== Nuclear migration protein nudC (Nudc) in Mus musculus [O35685] (entries 1 to 252 of 504) ==

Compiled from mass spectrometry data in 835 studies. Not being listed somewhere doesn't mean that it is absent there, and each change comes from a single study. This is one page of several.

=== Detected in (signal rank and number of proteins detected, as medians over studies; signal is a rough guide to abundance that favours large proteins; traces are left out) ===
- late 1-cell embryo; no. 66 of 5200 (2 studies, 65 to 68)
- late 2-cell embryo; no. 75 of 5200 (2 studies, 66 to 84)
- full-grown oocytes; no. 72 of 3200 (2 studies, 63 to 80)
- spermatogonia; no. 98 of 5900 (2 studies, 64 to 130)
- germinal vesicle oocytes; no. 83 of 3800 (2 studies, 42 to 120)
- mini-oocytes; no. 110 of 6000 (1 study)
- MII oocytes; no. 100 of 3800 (4 studies, 62 to 160)
- spermatocytes; no. 150 of 7000 (1 study)
- NSC-34 cells; no. 150 of 6300 (1 study)
- E0771 cells; no. 160 of 6000 (1 study)
- Neuro-2a cells; no. 170 of 5200 (4 studies, 49 to 280)
- ML-1 cells; no. 210 of 7000 (1 study)
- embryo head; no. 220 of 7400 (1 study)
- Th2 cells; no. 220 of 7200 (2 studies, 160 to 270)
- oocytes; no. 120 of 2000 (8 studies, middle half 88 to 130)
- round spermatids; no. 210 of 6100 (2 studies, 120 to 300)
- embryo; no. 200 of 5400 (2 studies, 100 to 300)
- Hoxb8-FL cells; no. 140 of 2600 (1 study)
- BMA3.1A7 cells; no. 210 of 5500 (1 study)
- blood progenitor cells; no. 260 of 8300 (1 study)
- 1-cell embryo; no. 130 of 2000 (2 studies, 98 to 170)
- morula; no. 160 of 2400 (4 studies, 97 to 280)
- posterior presomitic mesoderm; no. 280 of 7400 (1 study)
- neuroblastoma tumor; no. 290 of 8200 (2 studies, 210 to 370)
- CLU177 cells; no. 210 of 4100 (1 study)
- RAW264.7 cells (Mus musculus with Streptococcus suis); no. 170 of 2800 (1 study)
- 2-cell embryo; no. 140 of 1800 (2 studies, 120 to 170)
- 4-cell embryo; no. 140 of 1700 (4 studies, 67 to 200)
- activated splenocytes; no. 240 of 5000 (1 study)
- 8-cell embryo; no. 150 of 1900 (4 studies, 97 to 200)
- B16 cells; no. 260 of 5600 (1 study)
- pluripotent stem cells; no. 300 of 7000 (1 study)
- Hoxb8 progenitor cells; no. 250 of 4800 (1 study)
- LLC cells; no. 270 of 5500 (1 study)
- KPK cells; no. 220 of 3700 (1 study)
- MH22a cells; no. 300 of 6300 (1 study)
- gastruloids; no. 270 of 5000 (1 study)
- testis; no. 270 of 4800 (10 studies, middle half 200 to 340)
- somites; no. 340 of 7500 (1 study)
- MutuDC cells; no. 310 of 6400 (1 study)
- B16-F10 cells; no. 340 of 7400 (1 study)
- anterior presomitic mesoderm; no. 340 of 7500 (1 study)
- metaphase II oocytes; no. 160 of 1600 (1 study)
- LM3 cells; no. 300 of 5800 (1 study)
- CGR8 cells; no. 320 of 6000 (1 study)
- IMG microglial cells; no. 360 of 7700 (2 studies, 320 to 400)
- pancreatic epithelial cells; no. 310 of 5400 (1 study)
- embryonic stem cells; no. 300 of 4900 (26 studies, middle half 200 to 370)
- head; no. 320 of 5800 (1 study)
- leukemia stem cells; no. 330 of 6100 (2 studies, 300 to 360)
- MEF cells; no. 310 of 5100 (1 study)
- midbrain; no. 320 of 5100 (1 study)
- J774A.1 cells; no. 340 of 5900 (1 study)
- BV-2 cells; no. 350 of 6000 (5 studies, 200 to 730)
- pre-B cells; no. 250 of 3000 (2 studies, 210 to 300)
- embryonic cerebral cortex; no. 360 of 6200 (2 studies, 320 to 400)
- N9 microglia; no. 370 of 6300 (1 study)
- pancreatic cancer organoids; no. 340 of 5100 (1 study)
- immortalized bone marrow-derived macrophages; no. 320 of 4400 (5 studies, 160 to 1200)
- lung adenocarcinoma cells; no. 370 of 5500 (1 study)
- oocytes and preimplantation embryos; no. 260 of 2600 (1 study)
- lung tumor; no. 370 of 5000 (2 studies, 200 to 530)
- Ba/F3 cells; no. 360 of 4900 (3 studies, 160 to 520)
- MPC3 cells; no. 260 of 2500 (1 study)
- lymph node T cells; no. 460 of 7000 (1 study)
- liver sinusoidal endothelial cells; no. 450 of 6500 (1 study)
- hematopoietic progenitor cells; no. 460 of 6600 (1 study)
- CD8+ T cells; no. 460 of 6500 (15 studies, middle half 380 to 700)
- retinal progenitor cells; no. 390 of 4700 (1 study)
- cortical cultures (Mus musculus with Human alphaherpesvirus 1); no. 360 of 4100 (1 study)
- tenocytes; no. 450 of 6200 (1 study)
- thymus; no. 510 of 7800 (3 studies, 310 to 900)
- cytotoxic T cells; no. 470 of 6600 (5 studies, 300 to 810)
- reticulocytes; no. 260 of 2000 (1 study)
- neocortex; no. 420 of 5100 (1 study)
- blastocyst; no. 390 of 4200 (5 studies, 210 to 550)
- ventral tegmental area; no. 340 of 3200 (1 study)
- RAW264.7 cells; no. 380 of 3800 (6 studies, 250 to 610)
- fibroblasts; no. 490 of 6400 (2 studies, 450 to 530)
- C2C12 cells; no. 480 of 6100 (2 studies, 460 to 500)
- pancreatic cancer cells; no. 530 of 7100 (1 study)
- activated B cells; no. 550 of 7800 (2 studies, 350 to 760)
- preCFU-E bone marrow progenitors; no. 420 of 4400 (1 study)
- spinal cord neural stem cells; no. 460 of 5400 (1 study)
- lung tumor-derived cells; no. 270 of 1800 (1 study)
- ovary; no. 540 of 6900 (2 studies, 520 to 560)
- small cell lung cancer cells; no. 500 of 5700 (1 study)
- cancer-associated fibroblasts; no. 490 of 5500 (1 study)
- hepatoma cells; no. 620 of 8600 (1 study)
- bone marrow inflammatory monocytes; no. 540 of 6700 (1 study)
- peripheral nerve; no. 360 of 2900 (1 study)
- Pfa1 cells; no. 430 of 4100 (1 study)
- AML cells; no. 500 of 5600 (1 study)
- cortical projection neurons; no. 270 of 1400 (1 study)
- cardiac outflow tract; no. 560 of 6200 (1 study)
- femur; no. 560 of 6200 (1 study)
- thalamus; no. 670 of 8800 (1 study)
- preMegE bone marrow progenitors; no. 460 of 4200 (1 study)
- intestine; no. 560 of 6000 (4 studies, 330 to 1300)
- inhibitory forebrain neurons; no. 450 of 3800 (1 study)
- cortical cultures; no. 380 of 2700 (2 studies, 320 to 440)
- cultured hippocampal neurons; no. 510 of 4400 (1 study)
- activated CD4+ T cells; no. 520 of 4600 (2 studies, 490 to 560)
- embryonic fibroblasts; no. 540 of 4800 (26 studies, middle half 430 to 680)
- paw skin; no. 650 of 6900 (2 studies, 350 to 950)
- skin fibroblasts; no. 590 of 5400 (1 study)
- tail tendon; no. 390 of 2300 (1 study)
- forearm bone; no. 650 of 6400 (1 study)
- iKras PDAC cells; no. 590 of 5100 (1 study)
- CD4+ T cells; no. 640 of 6100 (9 studies, middle half 610 to 820)
- B cells; no. 640 of 6000 (3 studies, 410 to 1200)
- prefrontal cortex; no. 620 of 5600 (4 studies, 330 to 860)
- immortalized macrophages; no. 490 of 3400 (2 studies, 280 to 700)
- cultured microglia; no. 700 of 7000 (1 study)
- spinal cord stem cell cultures; no. 590 of 4900 (1 study)
- lens fiber cells; no. 400 of 2300 (1 study)
- Th17 cells; no. 580 of 4600 (2 studies, 400 to 750)
- pelvis; no. 660 of 6100 (1 study)
- T-cell blasts; no. 550 of 4100 (1 study)
- Hoxb8-derived macrophages; no. 610 of 5100 (2 studies, 510 to 720)
- fetal liver HSPCs; no. 520 of 3800 (1 study)
- neural stem cells; no. 520 of 3600 (4 studies, 130 to 760)
- hematopoietic stem cells; no. 340 of 1500 (3 studies, 240 to 510)
- activated T cells; no. 420 of 2300 (1 study)
- large intestine; no. 760 of 7300 (1 study)
- diaphragm; no. 700 of 6100 (1 study)
- cortico-hippocampal neurons; no. 550 of 3800 (1 study)
- neural retina; no. 710 of 6200 (2 studies, 510 to 900)
- Pfa1 embryonic fibroblasts; no. 390 of 1900 (1 study)
- mast cells; no. 730 of 6600 (1 study)
- bone marrow pro/pre-B cells; no. 580 of 4200 (1 study)
- naive CD8+ T cells; no. 620 of 4700 (2 studies, 550 to 690)
- granulosa cells; no. 510 of 3200 (1 study)
- colon epithelial cells; no. 690 of 5800 (4 studies, 310 to 2100)
- CT26 cells; no. 420 of 2100 (1 study)
- AML12 cells; no. 590 of 4100 (3 studies, 350 to 610)
- mammary tumor cells; no. 490 of 2800 (2 studies, 300 to 670)
- neural progenitor cells; no. 450 of 2400 (3 studies, 210 to 460)
- spleen; no. 750 of 6300 (12 studies, middle half 640 to 920)
- C2C12 myoblasts; no. 390 of 1700 (1 study)
- spinal cord macrophages; no. 860 of 8400 (1 study)
- forebrain; no. 650 of 4700 (2 studies, 500 to 790)
- KP-1 cells; no. 580 of 3600 (1 study)
- bone marrow monocytes; no. 620 of 4100 (1 study)
- peritoneal exudate cells; no. 680 of 4700 (1 study)
- renal proximal tubule cells; no. 440 of 2000 (1 study)
- natural killer cells; no. 660 of 4600 (2 studies, 530 to 800)
- induced regulatory T cells; no. 600 of 3800 (1 study)
- lung fibroblasts; no. 830 of 7100 (1 study)
- cortical neurons; no. 720 of 5200 (8 studies, middle half 310 to 1200)
- orthotopic ovarian tumor; no. 310 of 930 (1 study)
- forebrain excitatory neurons; no. 690 of 4700 (1 study)
- peritoneal mast cells; no. 700 of 4700 (1 study)
- T cells; no. 740 of 5100 (4 studies, 400 to 910)
- lineage-negative bone marrow cells; no. 660 of 4000 (1 study)
- dorsal root ganglion; no. 930 of 7900 (3 studies, 360 to 1200)
- muscle satellite cells; no. 550 of 2700 (1 study)
- NIH-3T3 cells; no. 700 of 4300 (9 studies, middle half 460 to 740)
- kidney glomerulus; no. 1000 of 8800 (1 study)
- small intestine; no. 840 of 6000 (2 studies, 290 to 1400)
- lung; no. 800 of 5400 (20 studies, middle half 720 to 1200)
- gonadal adipose tissue; no. 880 of 6400 (1 study)
- cortical neurons (Mus musculus with West Nile virus); no. 760 of 4800 (1 study)
- Hepa 1-6 cells; no. 880 of 6100 (2 studies, 850 to 900)
- muscle stem cells; no. 860 of 5900 (2 studies, 730 to 990)
- macrophages; no. 840 of 5500 (2 studies, 810 to 870)
- hepatocytes; no. 710 of 3900 (5 studies, 400 to 3400)
- alveolar type 2 cells; no. 700 of 3700 (1 study)
- bronchoalveolar lavage fluid; no. 500 of 1900 (2 studies, 290 to 710)
- retina; no. 700 of 3800 (14 studies, middle half 540 to 970)
- bone marrow-derived macrophages; no. 760 of 4300 (12 studies, middle half 580 to 1100)
- Renca cells; no. 350 of 920 (1 study)
- osteoclasts; no. 680 of 3400 (1 study)
- cortical astrocytes; no. 730 of 3900 (2 studies, 660 to 790)
- kidney medullary cells; no. 760 of 4200 (1 study)
- RIL-175 cells; no. 510 of 1900 (1 study)
- jejunum; no. 800 of 4500 (4 studies, 480 to 1300)
- GT1-7 cells; no. 730 of 3700 (1 study)
- primary myoblasts; no. 850 of 5000 (2 studies, 540 to 1200)
- γδT17 cells; no. 940 of 6100 (1 study)
- marginal zone B cells; no. 840 of 4900 (1 study)
- splenic marginal zone B cells; no. 840 of 4900 (1 study)
- pancreas; no. 1000 of 7000 (3 studies, 870 to 1400)
- spleen B cells; no. 940 of 5900 (2 studies, 860 to 1000)
- cortex; no. 790 of 4200 (3 studies, 590 to 1100)
- bEnd.3 cells; no. 900 of 5300 (2 studies, 740 to 1100)
- LSK hematopoietic stem and progenitor cells; no. 480 of 1500 (1 study)
- brainstem; no. 880 of 5000 (2 studies, 760 to 1000)
- Hoxb8-derived neutrophils; no. 790 of 3900 (1 study)
- cerebral cortex; no. 880 of 4800 (14 studies, middle half 760 to 1100)
- podocytes; no. 950 of 5500 (2 studies, 420 to 1500)
- bone marrow neutrophils; no. 820 of 4000 (3 studies, 700 to 1300)
- spinal cord; no. 740 of 3300 (5 studies, 520 to 1100)
- splenic red pulp macrophages; no. 1000 of 6400 (1 study)
- bone marrow; no. 870 of 4400 (4 studies, 610 to 1100)
- intestinal organoids; no. 890 of 4600 (3 studies, 750 to 1100)
- hypothalamus; no. 830 of 3900 (9 studies, middle half 710 to 970)
- sciatic nerve; no. 980 of 5500 (6 studies, 310 to 1300)
- brain; no. 900 of 4400 (46 studies, middle half 650 to 1100)
- peritoneal macrophages; no. 1100 of 6800 (1 study)
- blood basophils; no. 830 of 3700 (1 study)
- spleen T cells; no. 800 of 3300 (1 study)
- colonic mucus; no. 540 of 1500 (1 study)
- primary hepatocytes; no. 990 of 4900 (2 studies, 540 to 1400)
- colon crypt stem cells; no. 560 of 1600 (1 study)
- striatum; no. 990 of 4900 (10 studies, middle half 710 to 1400)
- glomeruli; no. 1400 of 9700 (1 study)
- visceral adipose tissue; no. 1100 of 6300 (2 studies, 640 to 1600)
- bone marrow stromal cells; no. 400 of 800 (1 study)
- back skin; no. 860 of 3600 (1 study)
- pericytes; no. 1000 of 5000 (1 study)
- stomach; no. 1300 of 7700 (3 studies, 960 to 1800)
- primary neurons; no. 1000 of 5000 (2 studies, 500 to 1600)
- NCU10K cells; no. 880 of 3600 (1 study)
- preosteoclasts; no. 1100 of 5600 (1 study)
- kidney tubules; no. 1100 of 6100 (2 studies, 890 to 1400)
- right atrium; no. 1100 of 5500 (2 studies, 1000 to 1200)
- hippocampus; no. 980 of 4200 (43 studies, middle half 760 to 1300)
- Paneth cells; no. 1000 of 4600 (1 study)
- calvaria; no. 1000 of 4600 (1 study)
- reprogrammed hepatocytes; no. 940 of 3800 (1 study)
- left atrium; no. 1100 of 5300 (2 studies, 950 to 1300)
- Y1 cells; no. 900 of 3400 (1 study)
- cerebellum; no. 920 of 3600 (11 studies, middle half 840 to 1400)
- mIMCD-3 cells; no. 1100 of 5100 (2 studies, 750 to 1400)
- naive CD4+ T cells; no. 920 of 3500 (4 studies, 280 to 1000)
- thoracic aorta; no. 1400 of 7900 (1 study)
- astrocytes; no. 1300 of 6800 (2 studies, 980 to 1600)
- gastric epithelial cells; no. 1000 of 4400 (1 study)
- gonadal white adipocytes; no. 1400 of 7600 (1 study)
- hippocampal neurons; no. 1400 of 7300 (2 studies, 640 to 2100)
- pancreatic islets; no. 1200 of 5900 (5 studies, 700 to 1900)
- kidney; no. 1200 of 5200 (24 studies, middle half 940 to 1300)
- adipose tissue; no. 1300 of 6500 (1 study)
- frontal cortex; no. 1000 of 4200 (3 studies, 690 to 1500)
- quadriceps muscle; no. 910 of 3100 (3 studies, 190 to 1600)
- subcutaneous white adipose tissue; no. 1300 of 6100 (3 studies, 920 to 2200)
- microglia; no. 1200 of 5600 (10 studies, middle half 990 to 1300)
- abscess interface (Mus musculus with Staphylococcus aureus); no. 780 of 2200 (1 study)
- glomerulus; no. 1200 of 5100 (4 studies, 1000 to 1300)
- cecum; no. 1100 of 4200 (1 study)
- saliva; no. 900 of 2700 (1 study)
- colon (Mus musculus with Citrobacter rodentium); no. 1200 of 4700 (1 study)
- ileum; no. 1400 of 6100 (1 study)
- epididymal white adipose tissue; no. 1200 of 4800 (5 studies, 480 to 1500)
- nucleus pulposus; no. 1100 of 4300 (1 study)
- sublingual gland; no. 1100 of 3900 (1 study)
- liver; no. 1200 of 4800 (89 studies, middle half 900 to 1400)
- Paneth cells (Mus musculus with Salmonella enterica); no. 1200 of 4600 (1 study)
- glomerular endothelial cells; no. 1100 of 4000 (1 study)
- C2C12 myotubes; no. 1100 of 3700 (4 studies, 150 to 1900)
- lung neutrophils; no. 1200 of 4000 (2 studies, 1100 to 1200)